== At4g15930 Dynein light chain in Arabidopsis thaliana ==

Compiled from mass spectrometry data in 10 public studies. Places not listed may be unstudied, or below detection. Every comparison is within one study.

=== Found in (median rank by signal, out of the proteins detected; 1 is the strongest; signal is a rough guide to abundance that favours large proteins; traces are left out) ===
• cultured cells — no. 1400 of 4700 (2 studies, 540 to 2200)
• shoot — no. 2000 of 3700 (1 study)
• seedling — no. 2900 of 6200 (2 studies, 2500 to 3200)
• root — no. 2900 of 4800 (1 study)

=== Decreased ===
• proUBQ10::sfGFP-MfnG (OMY-producing) vs wild type [shoots of 14-day-old Arabidopsis thaliana seedlings grown on MS Gelzan plates]: 1.7-fold (n=3)
• carbon starvation vs control with carbon [Arabidopsis thaliana Col-0 plants]: 1.6-fold (n=4)
• carbon starvation vs control with carbon, in atg5 knockout [Arabidopsis thaliana plants]: 2.2-fold (n=4)
• carbon starvation vs control with carbon, in atg7 knockout [Arabidopsis thaliana plants]: 1.9-fold (n=4)
• carbon starvation vs control with carbon, in atg8 nine-gene mutant [Arabidopsis thaliana plants]: 1.5-fold (n=4)

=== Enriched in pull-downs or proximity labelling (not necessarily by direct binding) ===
• PNET1-TurboID pull-down vs wild type [streptavidin pull-downs of biotinylated proteins from 4-day-old Arabidopsis thaliana seedlings]: quantified only in PNET1-TurboID (n=2)
• TurboID-YFP-LTI6b pull-down vs no-bait background control, in Col-0 [streptavidin pull-downs from 5-day-old Arabidopsis thaliana whole seedlings]: quantified only in Col-0 LTI6b bait (n=3)
• TurboID-YFP-LTI6b pull-down vs no-bait background control, in cesa3je5 [streptavidin pull-downs from 5-day-old Arabidopsis thaliana whole seedlings]: quantified only in je5 LTI6b bait (n=3)
• TurboID-YFP-LTI6b pull-down vs untagged Col-0 background [streptavidin pull-downs from biotin-treated Col-0 seedlings expressing TurboID-YFP-LTI6b vs streptavidin pull-downs from biotin-treated Col-0 seedlings without TurboID construct]: quantified only in LTI6b in Col-0 (n=3)
• RGA-TurboID pull-down vs GFP-TurboID control [streptavidin pull-downs from Arabidopsis thaliana seedlings expressing RGA-TurboID vs streptavidin pull-downs from Arabidopsis thaliana seedlings expressing GFP-TurboID]: 2.2-fold (n=3)
• TurboID-ROP6 pull-down vs TurboID-YFP alone, both mock-treated [streptavidin pull-downs from 7-day-old Arabidopsis thaliana seedlings expressing TurboID-Venus-ROP6 vs streptavidin pull-downs from 7-day-old Arabidopsis thaliana seedlings expressing TurboID-YFP]: 6.3-fold (n=3)
• TurboID-ROP6 pull-down vs TurboID-YFP alone, both IAA-treated [streptavidin pull-downs from 7-day-old Arabidopsis thaliana seedlings expressing TurboID-Venus-ROP6 vs streptavidin pull-downs from 7-day-old Arabidopsis thaliana seedlings expressing TurboID-YFP]: 4.9-fold (n=3)